**Saccharomyces cerevisiae MMP1 (S-methylmethionine permease 1)**

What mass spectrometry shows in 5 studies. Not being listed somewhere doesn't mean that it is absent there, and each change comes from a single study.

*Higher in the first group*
- 2 h recovery vs YPE growth, wild type — Saccharomyces cerevisiae cells — 2.9x (n=3)

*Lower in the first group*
- Zeocin vs untreated, in wild-type cells — chromatin fraction of alpha-factor G1-arrested Saccharomyces cerevisiae cells — 1.5x (n=3)
- desiccated and rehydrated soluble fraction vs total lysate — clarified lysate of Saccharomyces cerevisiae BY4742 cells from log-phase culture — quantified only in total lysate (n=3)

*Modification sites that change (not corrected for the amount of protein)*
- S10 phosphorylation (Q12372): rapamycin for 1 h vs untreated, in npr1 deletion cells — Saccharomyces cerevisiae cells grown in synthetic dextrose complete medium — 1.9x lower (n=3)
- S20 phosphorylation (Q12372): starvation vs exponential growth — Saccharomyces cerevisiae BY4741 cells — quantified only in Exponential (n=2)
- S23 phosphorylation (Q12372): rapamycin for 1 h vs untreated, in npr1 deletion cells — Saccharomyces cerevisiae cells grown in synthetic dextrose complete medium — 2.5x lower (n=3)
- S23 phosphorylation (Q12372): starvation vs exponential growth — Saccharomyces cerevisiae BY4741 cells — quantified only in Exponential (n=2)
- S6 phosphorylation (Q12372): rapamycin for 1 h vs untreated, in npr1 deletion cells — Saccharomyces cerevisiae cells grown in synthetic dextrose complete medium — 2.1x lower (n=3)